## CELE_H20J04.4 – RNA helicase, Caenorhabditis elegans [Q2WF63]

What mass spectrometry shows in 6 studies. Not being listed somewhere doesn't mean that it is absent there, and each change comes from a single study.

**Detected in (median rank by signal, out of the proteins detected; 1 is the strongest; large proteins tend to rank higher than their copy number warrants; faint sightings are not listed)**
* young adult | rank 3000 of 5200 (2 studies, 2700 to 3400)
* whole body | rank 3400 of 5100 (3 studies, 3100 to 3500)
* whole animal | rank 4100 of 6000 (1 study)

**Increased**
* ncl-1 RNAi vs control RNAi at adult day 2, in whole adult Caenorhabditis elegans worms fed E. coli HT115: 1.9x (n=5)
* ncl-1 RNAi vs control RNAi at adult day 6, in whole adult Caenorhabditis elegans worms fed E. coli HT115: 3.1x (n=5)
* ncl-1 RNAi vs control RNAi at adult day 12, in whole adult Caenorhabditis elegans worms fed E. coli HT115: 2.9x (n=5)

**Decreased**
* adult day 12 vs adult day 2, both control RNAi, in whole adult Caenorhabditis elegans worms fed E. coli HT115: 1.7x (n=5)